== Protein STRICTOSIDINE SYNTHASE-LIKE 8 (SSL8) in Arabidopsis thaliana ==

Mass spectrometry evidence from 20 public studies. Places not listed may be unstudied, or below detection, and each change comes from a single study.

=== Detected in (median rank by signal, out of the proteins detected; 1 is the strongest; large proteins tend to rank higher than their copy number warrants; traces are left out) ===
* root: rank 730 of 5700 (6 studies, 360 to 1900)
* seed: rank 1300 of 7800 (1 study)
* seedling: rank 1600 of 4400 (10 studies, middle half 1300 to 2000)
* shoot: rank 2100 of 6100 (2 studies)

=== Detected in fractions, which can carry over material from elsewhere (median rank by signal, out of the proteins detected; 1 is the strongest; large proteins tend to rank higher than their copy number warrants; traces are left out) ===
* root, plasma membrane: rank 780 of 4800 (1 study)

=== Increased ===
* 300 mM mannitol vs control, 24 h — roots of Arabidopsis thaliana Col-0 seedlings — 1.7× (n=4)
* 90 min twilight vs 0 min twilight in wild type — rosettes of Arabidopsis thaliana Col-0 plants grown in 12 h light/12 h dark — 3× (n=4)
* 150 mM NaCl for 2 days vs untreated, in Col-0 — seedlings of Arabidopsis thaliana Col-0 — 2.2× (n=3)

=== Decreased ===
* Cvi-0 vs Col-0, imbibed seeds, polysomal fraction — seeds of Arabidopsis thaliana accession Cvi-0 vs seeds of Arabidopsis thaliana accession Col-0 — 3.3× (n=3)
* carbon starvation vs control with carbon — Arabidopsis thaliana Col-0 plants — 1.8× (n=4)
* carbon starvation vs control with carbon, in atg5 knockout — Arabidopsis thaliana plants — 1.5× (n=4)
* carbon starvation vs control with carbon, in atg7 knockout — Arabidopsis thaliana plants — 1.6× (n=4)
* carbon starvation vs control with carbon, in atg8 nine-gene mutant — Arabidopsis thaliana plants — 2.3× (n=4)